Glucose-1-phosphate adenylyltransferase (glgC), Clostridioides difficile [Q18A75]

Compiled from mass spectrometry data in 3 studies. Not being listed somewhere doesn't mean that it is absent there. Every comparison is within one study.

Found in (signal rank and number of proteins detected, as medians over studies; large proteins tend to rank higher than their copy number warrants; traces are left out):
• cultured cells (Clostridioides difficile with Agathobacter rectalis) — #560 of 1700 (1 study)
• spores — #480 of 1100 (1 study)
• cultured cells — #710 of 1900 (1 study)

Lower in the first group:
• spores vs vegetative cells [spores of Clostridioides difficile 630 vs vegetative cells of Clostridioides difficile 630 grown in culture]: 16x (n=3)